# Mouse lymph node B cells after anti-CD40 plus IL-4 stimulation compared with naive B cells [1-550 of 3851]

B cells from adult C57BL/6 mouse lymph nodes were cultured for 40 hours with anti-CD40 and IL-4 and compared with naive B cells. Together the two signals mimic the help that T cells give B cells during T cell-dependent responses, driving growth, proliferation and class switching.

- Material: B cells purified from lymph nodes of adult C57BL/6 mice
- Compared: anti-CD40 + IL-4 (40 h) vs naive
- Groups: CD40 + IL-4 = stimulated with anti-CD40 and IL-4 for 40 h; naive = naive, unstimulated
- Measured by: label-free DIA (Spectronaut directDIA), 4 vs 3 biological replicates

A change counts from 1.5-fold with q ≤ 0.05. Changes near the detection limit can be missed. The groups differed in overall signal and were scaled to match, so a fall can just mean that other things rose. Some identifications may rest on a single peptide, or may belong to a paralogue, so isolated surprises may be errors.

Of 6843 proteins compared, 2113 were higher and 1738 lower in “CD40 + IL-4” than in “naive”.

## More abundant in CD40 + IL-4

| gene | fold change | same direction in |
| --- | --- | --- |
| Tacc3 | 90× | 4/4 |
| Cluh | 79× | 4/4 |
| Hells | 63× | 4/4 |
| Serpina3f | 61× | 4/4 |
| Mapkbp1 | 59× | 2/2 |
| Dhcr24 | 43× | 4/4 |
| Timeless | 39× | 4/4 |
| Slc16a1 | 36× | 4/4 |
| Ncapd2 | 35× | 4/4 |
| Gstt3 | 34× | 4/4 |
| Ncapd3 | 33× | 4/4 |
| Mki67 | 32× | 4/4 |
| Fanci | 32× | 4/4 |
| Mthfd2 | 31× | 4/4 |
| Ercc6l | 31× | 4/4 |
| Slc12a2 | 30× | 4/4 |
| Samsn1 | 30× | 4/4 |
| Ncapg | 28× | 4/4 |
| Pex19 | 28× | 4/4 |
| Nudt19 | 27× | 4/4 |
| Hk2 | 26× | 4/4 |
| Trio | 26× | 4/4 |
| Dhdds | 26× | 4/4 |
| Smc4 | 25× | 4/4 |
| Hmgcs1 | 25× | 4/4 |
| Cdk5rap1 | 24× | 4/4 |
| Smc2 | 23× | 4/4 |
| Trip13 | 23× | 4/4 |
| Timm17a | 22× | 4/4 |
| Cyp51a1 | 21× | 4/4 |
| F13a1 | 21× | 4/4 |
| Slc2a6 | 21× | 4/4 |
| Helq | 20× | 4/4 |
| Iap | 20× | 4/4 |
| Ube2s | 20× | 4/4 |
| Otud5 | 20× | 4/4 |
| Kpna2 | 20× | 4/4 |
| Ggnbp2 | 19× | 4/4 |
| Dohh | 19× | 4/4 |
| Gna14 | 19× | 2/2 |
| Cenpt | 18× | 4/4 |
| Sdc4 | 18× | 4/4 |
| Pole | 18× | 4/4 |
| Clpb | 18× | 4/4 |
| Mreg | 18× | 4/4 |
| Ankrd28 | 17× | 4/4 |
| Topbp1 | 17× | 4/4 |
| Irf1 | 17× | 4/4 |
| Etv6 | 17× | 4/4 |
| Dut | 17× | 4/4 |
| Pmvk | 16× | 4/4 |
| Zwint | 16× | 4/4 |
| Slc37a2 | 16× | 4/4 |
| Tfrc | 15× | 4/4 |
| Notch2 | 15× | 4/4 |
| Lss | 15× | 4/4 |
| Tonsl | 14× | 4/4 |
| Slc6a6 | 14× | 4/4 |
| Itga6 | 14× | 4/4 |
| Rrm1 | 14× | 4/4 |
| Thy1 | 14× | 4/4 |
| Cdca7 | 14× | 4/4 |
| Stmn1 | 13× | 4/4 |
| Lig1 | 13× | 4/4 |
| Uba52 | 13× | 4/4 |
| Scd2 | 13× | 4/4 |
| Dnmt3a | 13× | 4/4 |
| Rnf181 | 13× | 4/4 |
| Rnf168 | 13× | 4/4 |
| Fmnl3 | 13× | 4/4 |
| Bend3 | 12× | 4/4 |
| Aebp2 | 12× | 4/4 |
| Fem1b | 12× | 4/4 |
| Wdhd1 | 12× | 4/4 |
| Chchd6 | 12× | 4/4 |
| Shq1 | 12× | 4/4 |
| Tfap4 | 11× | 4/4 |
| Marcks | 11× | 4/4 |
| Serpinb9 | 11× | 4/4 |
| Edrf1 | 11× | 4/4 |
| Mtatp6 | 11× | 4/4 |
| Cox10 | 11× | 4/4 |
| Prrc2b | 11× | 4/4 |
| Fkbpl | 11× | 3/3 |
| Naf1 | 11× | 4/4 |
| Coq8b | 11× | 4/4 |
| Minpp1 | 10× | 4/4 |
| Hirip3 | 10× | 4/4 |
| Tnfaip3 | 10× | 4/4 |
| Mknk2 | 10× | 4/4 |
| Pkib | 10× | 4/4 |
| Cox7b | 10× | 3/3 |
| Slc7a5 | 10× | 4/4 |
| Tlr7 | 9.9× | 4/4 |
| Ssr2 | 9.8× | 4/4 |
| Tgtp2/Tgtp1 | 9.7× | 4/4 |
| Nkrf | 9.7× | 4/4 |
| Slamf7 | 9.6× | 4/4 |
| Tcf12 | 9.6× | 4/4 |
| Traf1 | 9.5× | 4/4 |
| Arid5a | 9.5× | 4/4 |
| Rrp1b | 9.3× | 4/4 |
| Cbfa2t3 | 9.2× | 4/4 |
| Mindy3 | 9.2× | 4/4 |
| Optn | 9.1× | 4/4 |
| Mrpl20 | 9.1× | 4/4 |
| Inf2 | 9.1× | 4/4 |
| Tmed3 | 9× | 4/4 |
| Zbtb38 | 8.9× | 4/4 |
| Hook1 | 8.8× | 4/4 |
| Pla2g12a | 8.8× | 4/4 |
| Fpgs | 8.7× | 4/4 |
| Sil1 | 8.7× | 4/4 |
| Stard4 | 8.6× | 4/4 |
| Ttf2 | 8.6× | 4/4 |
| Nedd4 | 8.6× | 4/4 |
| Grn | 8.5× | 4/4 |
| Cmss1 | 8.5× | 4/4 |
| Cdk4 | 8.5× | 4/4 |
| Pola1 | 8.4× | 4/4 |
| Syngr2 | 8.3× | 4/4 |
| Bsg | 8.3× | 4/4 |
| Hmbox1 | 8.2× | 4/4 |
| Cd44 | 8.2× | 4/4 |
| Cox17 | 8.1× | 4/4 |
| Acox1 | 8.1× | 4/4 |
| Gbp2 | 8× | 4/4 |
| Lsm14b | 7.9× | 4/4 |
| Fam193b | 7.9× | 4/4 |
| Irgm2 | 7.8× | 4/4 |
| Slc38a2 | 7.7× | 4/4 |
| Tarbp1 | 7.7× | 4/4 |
| Ralb | 7.7× | 4/4 |
| Dpcd | 7.6× | 4/4 |
| Mcm5 | 7.5× | 4/4 |
| Junb | 7.4× | 4/4 |
| Znf281 | 7.4× | 4/4 |
| Tubal3 | 7.3× | 4/4 |
| Tti2 | 7.3× | 4/4 |
| Prim2 | 7.3× | 4/4 |
| Smim8 | 7.2× | 4/4 |
| Mcm6 | 7.2× | 4/4 |
| Q3TTL0 | 7.2× | 4/4 |
| Plaat3 | 7.1× | 4/4 |
| Cenpi | 7.1× | 4/4 |
| Pex13 | 7.1× | 4/4 |
| Tnrc6a | 7.1× | 4/4 |
| Pdcd2l | 7.1× | 4/4 |
| Vgll4 | 7.1× | 4/4 |
| Larp4 | 7× | 4/4 |
| Mcm3 | 7× | 4/4 |
| Noa1 | 6.9× | 4/4 |
| Ezh2 | 6.9× | 4/4 |
| Q91WE4 | 6.9× | 4/4 |
| Klhdc4 | 6.9× | 4/4 |
| Fdps | 6.9× | 4/4 |
| Mvd | 6.9× | 4/4 |
| Il4i1 | 6.9× | 4/4 |
| Heatr3 | 6.8× | 4/4 |
| Clcn3 | 6.8× | 4/4 |
| Calcoco1 | 6.8× | 4/4 |
| Zcchc9 | 6.8× | 4/4 |
| Gemin6 | 6.7× | 4/4 |
| Psat1 | 6.7× | 4/4 |
| Rnft1 | 6.7× | 4/4 |
| Smurf2 | 6.6× | 3/3 |
| Maco1 | 6.5× | 4/4 |
| Trim32 | 6.5× | 4/4 |
| Usp36 | 6.5× | 4/4 |

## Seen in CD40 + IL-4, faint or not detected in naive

| gene | replicates detected |
| --- | --- |
| Iigp1 | 4/4 |
| Cdk1 | 4/4 |
| Kif15 | 4/4 |
| Rrm2 | 4/4 |
| Chaf1b | 4/4 |
| Kif11 | 4/4 |
| Kif4 | 4/4 |
| Bub1 | 4/4 |
| Niban1 | 4/4 |
| Ncaph | 4/4 |
| Kntc1 | 4/4 |
| Tpx2 | 4/4 |
| Kif2c | 4/4 |
| Pclaf | 4/4 |
| Nfil3 | 4/4 |
| Rmi2 | 4/4 |
| Nusap1 | 4/4 |
| Tyms | 4/4 |
| Kif22 | 4/4 |
| Incenp | 4/4 |
| Chaf1a | 4/4 |
| Shcbp1 | 4/4 |
| Cdca2 | 4/4 |
| Spdl1 | 4/4 |
| Racgap1 | 4/4 |
| P4ha1 | 4/4 |
| Kif20a | 4/4 |
| Aurkb | 4/4 |
| Plekhm2 | 4/4 |
| Kif23 | 4/4 |
| Cep55 | 4/4 |
| Zwilch | 4/4 |
| Nuf2 | 4/4 |
| Orc1 | 4/4 |
| Hmgcr | 4/4 |
| Cdca8 | 4/4 |
| Sqle | 4/4 |
| Cit | 4/4 |
| Pole2 | 4/4 |
| Chek1 | 4/4 |
| Ccna2 | 4/4 |
| Fam111a | 4/4 |
| Cd69 | 4/4 |
| Poglut2 | 4/4 |
| Rilpl2 | 4/4 |
| Cip2a | 4/4 |
| Asns | 4/4 |
| Slc16a3 | 4/4 |
| Rad51ap1 | 4/4 |
| Bub1b | 4/4 |
| Ncaph2 | 4/4 |
| Abcb1b | 4/4 |
| Plscr1 | 4/4 |
| Cdc45 | 4/4 |
| Lcmt2 | 4/4 |
| Pbk | 4/4 |
| Dlgap5 | 4/4 |
| Ube2c | 4/4 |
| Mpeg1 | 4/4 |
| Melk | 4/4 |
| Plk1 | 4/4 |
| Pask | 4/4 |
| Bcat1 | 4/4 |
| Klhdc2 | 4/4 |
| Tk1 | 4/4 |
| Fancd2 | 4/4 |
| Prc1 | 4/4 |
| Brca1 | 4/4 |
| Ankrd52 | 4/4 |
| Ndc80 | 4/4 |
| Cish | 4/4 |
| Casp4 | 4/4 |
| Obi1 | 4/4 |
| Rrn3 | 4/4 |
| Mcm8 | 4/4 |
| Egr2 | 4/4 |
| Nrp2 | 4/4 |
| Ak4 | 4/4 |
| Fignl1 | 4/4 |
| Fdft1 | 4/4 |
| Ccnb1 | 4/4 |
| Brip1 | 4/4 |
| Znhit6 | 4/4 |
| Stau2 | 4/4 |
| Ldlr | 4/4 |
| Orc6 | 4/4 |
| Arhgap11a | 4/4 |
| Gins4 | 4/4 |
| Hjurp | 4/4 |
| Birc5 | 4/4 |
| Lmo7 | 4/4 |
| Gins3 | 4/4 |
| Cdca5 | 4/4 |
| Cenpe | 4/4 |
| Mms22l | 4/4 |
| Gng12 | 4/4 |
| Alpl | 4/4 |
| Slc29a1 | 4/4 |
| Arhgap5 | 4/4 |
| Rad51 | 4/4 |
| Bcl2l1 | 4/4 |
| Spc24 | 4/4 |
| Ung | 4/4 |
| Hmmr | 4/4 |
| DSCC1 | 4/4 |
| Hivep1 | 4/4 |
| Il12rb1 | 4/4 |
| Ttk | 4/4 |
| Rad54l | 4/4 |
| Slc19a1 | 4/4 |
| Clspn | 4/4 |
| Fas | 4/4 |
| Espl1 | 4/4 |
| Litaf | 4/4 |
| Dot1l | 4/4 |
| Lcp2 | 4/4 |
| Esco2 | 4/4 |
| Utp14b | 4/4 |
| Slfn9 | 4/4 |
| Lad1 | 4/4 |
| Dna2 | 4/4 |
| Diaph3 | 4/4 |
| Usp1 | 4/4 |
| Macroh2a2 | 4/4 |
| Cenph | 4/4 |
| Plxnc1 | 4/4 |
| Cdc20 | 4/4 |
| Mcm10 | 4/4 |
| Dtl | 4/4 |
| Dnph1 | 4/4 |
| Ckap2l | 4/4 |
| Ptgs1 | 4/4 |
| Mllt10 | 4/4 |
| Glce | 4/4 |
| Phlpp1 | 4/4 |
| Tmem176b | 4/4 |
| Ckap2 | 4/4 |
| Lrrc42 | 4/4 |
| Slc30a4 | 4/4 |
| Raet1b | 4/4 |
| Fmnl2 | 4/4 |
| Cdh17 | 4/4 |
| Fbxw7 | 4/4 |
| Mlkl | 4/4 |
| Tagap | 4/4 |
| Gmnn | 4/4 |
| Gins1 | 4/4 |
| Tstd2 | 4/4 |
| Tipin | 4/4 |
| Mis18bp1 | 4/4 |
| Ahr | 4/4 |
| Anln | 4/4 |
| Gtse1 | 4/4 |
| Mybl2 | 4/4 |
| Ska3 | 4/4 |
| Med28 | 4/4 |
| Il5ra | 4/4 |
| Med9 | 4/4 |
| Dsn1 | 4/4 |
| Slc12a4 | 4/4 |
| Cdca3 | 4/4 |
| Ect2 | 4/4 |
| Dus2 | 4/4 |
| Gzmb | 4/4 |
| Znhit3 | 4/4 |
| St7 | 4/4 |
| Jade3 | 4/4 |
| Eef1akmt4-Ece2 | 4/4 |
| Tmem176a | 4/4 |

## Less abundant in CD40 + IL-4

| symbol | fold change | same direction in |
| --- | --- | --- |
| H2ac20 | 620× | 3/3 |
| Arhgap18 | 69× | 3/3 |
| Eme2 | 42× | 4/4 |
| Ifit3 | 41× | 4/4 |
| Pdp1 | 37× | 4/4 |
| Smug1 | 35× | 2/2 |
| Nlrc4 | 29× | 3/3 |
| Poll | 26× | 2/2 |
| Mob1a | 23× | 2/2 |
| Cxxc5 | 22× | 3/3 |
| Cep95 | 21× | 4/4 |
| Lpcat2 | 21× | 4/4 |
| Card19 | 20× | 4/4 |
| Elk3 | 20× | 3/3 |
| Pik3cg | 19× | 4/4 |
| Uvssa | 19× | 4/4 |
| Cd55 | 18× | 4/4 |
| Matk | 17× | 4/4 |
| Fry | 17× | 4/4 |
| Calhm2 | 15× | 4/4 |
| Dok3 | 15× | 4/4 |
| Cpm | 15× | 4/4 |
| Arhgef18 | 15× | 4/4 |
| Cep120 | 15× | 4/4 |
| Itgb7 | 15× | 4/4 |
| Ces1d | 15× | 2/2 |
| Tecpr1 | 14× | 3/3 |
| Cst3 | 14× | 4/4 |
| Mdm1 | 14× | 4/4 |
| Tcp11l2 | 14× | 4/4 |
| Atg16l2 | 13× | 4/4 |
| Cep135 | 13× | 4/4 |
| Hck | 13× | 4/4 |
| Fcrl1 | 13× | 4/4 |
| Actbl2 | 13× | 4/4 |
| Serping1 | 13× | 3/3 |
| H2bc14 | 13× | 4/4 |
| Phf1 | 12× | 3/3 |
| Them4 | 12× | 3/3 |
| Cr2 | 12× | 4/4 |
| Cd1d1 | 12× | 4/4 |
| Ell3 | 11× | 4/4 |
| Igfbp2 | 10× | 3/3 |
| Tdrd7 | 10× | 3/3 |
| Zdhhc18 | 10× | 3/3 |
| Postn | 9.9× | 2/2 |
| Hbp1 | 9.8× | 2/2 |
| Arrb1 | 9.6× | 4/4 |
| Sgsh | 9.6× | 2/2 |
| Camk2b | 9.6× | 3/3 |
| Mast4 | 9.6× | 3/3 |
| Fcrla | 9.5× | 4/4 |
| Naga | 9.2× | 4/4 |
| Cdkn1b | 9.1× | 4/4 |
| Efr3a | 9× | 4/4 |
| C4b | 8.9× | 4/4 |
| Nox1 | 8.8× | 4/4 |
| Cmah | 8.7× | 4/4 |
| Brwd1 | 8.7× | 4/4 |
| Kbtbd11 | 8.6× | 4/4 |
| Mapda | 8.6× | 2/2 |
| Poc1b | 8.5× | 3/3 |
| Pyhin1 | 8.5× | 4/4 |
| Sh3pxd2a | 8.4× | 4/4 |
| Oasl1 | 8.3× | 4/4 |
| Mapk12 | 8.2× | 3/3 |
| Tk2 | 8× | 4/4 |
| Znf524 | 8× | 3/3 |
| Stard10 | 8× | 4/4 |
| Rufy2 | 7.9× | 2/2 |
| Mgst3 | 7.8× | 3/3 |
| Znf146 | 7.8× | 2/2 |
| Myl4 | 7.7× | 4/4 |
| Anxa1 | 7.7× | 4/4 |
| Srf | 7.7× | 2/2 |
| Rab28 | 7.7× | 4/4 |
| Tmem258 | 7.5× | 4/4 |
| Cbr3 | 7.4× | 4/4 |
| Eml3 | 7.4× | 4/4 |
| Znf639 | 7.3× | 4/4 |
| Cep250 | 7.3× | 4/4 |
| Apoh | 7.3× | 4/4 |
| Mgst1 | 7.2× | 4/4 |
| Rgl2 | 7.2× | 4/4 |
| Slc25a45 | 7.2× | 2/2 |
| Rgs14 | 7.1× | 4/4 |
| Myadm | 7.1× | 4/4 |
| Ppm1m | 7× | 4/4 |
| Scrn3 | 7× | 4/4 |
| Ahnak | 7× | 4/4 |
| Ceacam1 | 7× | 4/4 |
| Q9CRW3 | 7× | 2/2 |
| Crocc | 6.9× | 4/4 |
| Itprip | 6.8× | 4/4 |
| Cdt1 | 6.8× | 4/4 |
| Ublcp1 | 6.8× | 4/4 |
| Rhof | 6.7× | 4/4 |
| Pitpnc1 | 6.7× | 4/4 |
| Nin | 6.6× | 2/2 |
| Kctd14 | 6.5× | 3/3 |
| Rab29 | 6.5× | 4/4 |
| Nudt18 | 6.5× | 3/3 |
| Abr | 6.5× | 4/4 |
| Gmfg | 6.5× | 4/4 |
| Cutc | 6.5× | 4/4 |
| Nemp1 | 6.4× | 4/4 |
| Dennd1c | 6.3× | 4/4 |
| Myo1f | 6.3× | 3/3 |
| Cenpa | 6.3× | 4/4 |
| Pde2a | 6.3× | 4/4 |
| Atp6v0c | 6.2× | 4/4 |
| Ganc | 6.2× | 4/4 |
| Acyp1 | 6.2× | 4/4 |
| Slc28a2 | 6.2× | 4/4 |
| H1-1 | 6.1× | 4/4 |
| Eri1 | 6.1× | 4/4 |
| Fgd3 | 6.1× | 4/4 |
| Ltb | 6.1× | 4/4 |
| Q9D937 | 6× | 4/4 |
| Srpk3 | 6× | 4/4 |
| Serpinb1a | 6× | 4/4 |
| Prr5 | 6× | 3/3 |
| H1-2 | 6× | 4/4 |
| Kctd12 | 5.9× | 4/4 |
| Mfge8 | 5.9× | 4/4 |
| Rdh12 | 5.9× | 4/4 |
| Akap13 | 5.9× | 4/4 |
| Cyp4f3 | 5.9× | 4/4 |
| Rps6ka5 | 5.8× | 4/4 |
| Thtpa | 5.8× | 3/3 |
| Rbl2 | 5.8× | 4/4 |
| Setdb2 | 5.8× | 4/4 |
| Cirbp | 5.8× | 4/4 |
| Ttc38 | 5.7× | 4/4 |
| Cpt1a | 5.7× | 4/4 |
| Dnajc30 | 5.7× | 2/2 |
| Kif21b | 5.7× | 4/4 |
| Kmt2e | 5.6× | 4/4 |
| Hace1 | 5.6× | 4/4 |
| Phykpl | 5.6× | 4/4 |
| Ptgr1 | 5.6× | 4/4 |
| H1-4 | 5.6× | 4/4 |
| Nqo2 | 5.5× | 4/4 |
| Myh4 | 5.5× | 4/4 |
| Dennd3 | 5.5× | 4/4 |
| Cbx7 | 5.5× | 3/3 |
| Irf2bpl | 5.5× | 4/4 |
| Hsd11b1 | 5.5× | 4/4 |
| Ca2 | 5.5× | 4/4 |
| Atp1a4 | 5.4× | 4/4 |
| Zc3h12a | 5.4× | 4/4 |
| Rasgrp2 | 5.4× | 4/4 |
| Slfn5 | 5.4× | 4/4 |
| Tm6sf1 | 5.4× | 4/4 |
| Coq8a | 5.3× | 4/4 |
| Tnnc2 | 5.3× | 4/4 |
| Dolpp1 | 5.3× | 4/4 |
| Dguok | 5.3× | 4/4 |
| Hmgb3 | 5.2× | 4/4 |
| Odf2 | 5.2× | 4/4 |
| Acss1 | 5.2× | 4/4 |
| Cmpk2 | 5.2× | 4/4 |
| Anxa6 | 5.2× | 4/4 |
| Gsn | 5.2× | 4/4 |
| Tmem143 | 5.2× | 3/3 |
| Cd38 | 5.2× | 4/4 |
| Ampd3 | 5.2× | 4/4 |
| Ghdc | 5.1× | 3/3 |

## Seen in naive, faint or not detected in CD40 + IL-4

| symbol | replicates detected |
| --- | --- |
| H2ax | 3/3 |
| Ifit1 | 3/3 |
| Tespa1 | 3/3 |
| Scml4 | 3/3 |
| Rbpms | 3/3 |
| B3gnt8 | 3/3 |
| H2-Q10 | 3/3 |
| Fam151b | 3/3 |
| Fgg | 3/3 |
| P2ry10 | 3/3 |
| Accs | 3/3 |
| Rftn2 | 3/3 |
| Spp2 | 3/3 |
| Tifa | 3/3 |
| Cyp39a1 | 3/3 |
| Irgc | 3/3 |
| Srr | 3/3 |
| S1pr1 | 3/3 |
| Tmem71 | 3/3 |
| Thap1 | 3/3 |
| Col18a1 | 3/3 |
| Marchf1 | 3/3 |
| Kctd18 | 3/3 |
| Rgs3 | 3/3 |
| Crebrf | 3/3 |
| Kctd8 | 3/3 |
| Antxr2 | 3/3 |
| Efemp1 | 3/3 |
| Vamp5 | 3/3 |
| Rfxank | 3/3 |
| Cd55b | 3/3 |
| Sbk1 | 3/3 |
| Ighv1-84 | 3/3 |
| Zc3h6 | 3/3 |
| Tfdp2 | 3/3 |
| Pirb | 3/3 |
| Hmcn1 | 3/3 |
| Gstm4 | 3/3 |
| Tchp | 3/3 |
| Arhgap6 | 3/3 |
| Gpr174 | 3/3 |
| Eml6 | 3/3 |
| Klc3 | 3/3 |
| Naif1 | 3/3 |

Cell-cycle machinery dominates the increases: Ki-67, condensin subunits, Timeless, Hells and TACC3, with CDK1, survivin (Birc5) and TPX2 detected only in stimulated cells. Naive-cell signalling proteins such as DOK3, ARHGEF18 and integrin beta-7 fell sharply. Histones as a group were lower, as expected when enlarging blasts build up cytoplasm relative to DNA.